## TLE6 TLE family member 6, subcortical maternal complex member, Bos taurus [A0A3Q1MAM5]

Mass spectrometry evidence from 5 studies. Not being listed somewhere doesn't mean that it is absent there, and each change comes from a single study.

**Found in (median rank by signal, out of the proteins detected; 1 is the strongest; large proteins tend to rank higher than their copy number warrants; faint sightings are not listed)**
- 4-6 cell embryo; #44 of 1600 (1 study)
- 8-12 cell embryo; #46 of 1600 (1 study)
- embryo; #72 of 1700 (1 study)
- blastocyst; #100 of 2200 (2 studies, 95 to 110)
- oocytes; #62 of 700 (2 studies, 57 to 67)